# EIF3C Eukaryotic translation initiation factor 3 subunit C in Canis lupus [E2RQP6]

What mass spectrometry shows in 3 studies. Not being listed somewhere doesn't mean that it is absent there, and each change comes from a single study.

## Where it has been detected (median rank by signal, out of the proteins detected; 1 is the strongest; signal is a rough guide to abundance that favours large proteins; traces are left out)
MDCK cells (Canis lupus familiaris with Influenza A virus); rank 140 of 1300 (1 study)
SI-6 cells (Canis lupus familiaris with Influenza A virus); rank 160 of 1300 (1 study)
mammary tumor; rank 500 of 2000 (1 study)

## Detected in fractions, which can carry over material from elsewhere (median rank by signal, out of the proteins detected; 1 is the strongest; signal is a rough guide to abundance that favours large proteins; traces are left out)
jejunum, mucus; rank 920 of 3500 (1 study)
duodenum, mucus; rank 980 of 3300 (1 study)